# Chlorocebus sabaeus SND1 Staphylococcal nuclease domain-containing protein

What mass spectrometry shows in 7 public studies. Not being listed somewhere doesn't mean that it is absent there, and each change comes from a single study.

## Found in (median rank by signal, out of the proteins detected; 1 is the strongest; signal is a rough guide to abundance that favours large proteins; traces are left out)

• COS-7 cells	rank 220 of 7900 (1 study)
• Vero E6 cells (Chlorocebus sabaeus with Severe acute respiratory syndrome coronavirus 2)	rank 430 of 2900 (6 studies, 130 to 1300)
• Vero E6 cells	rank 730 of 5100 (2 studies, 360 to 1100)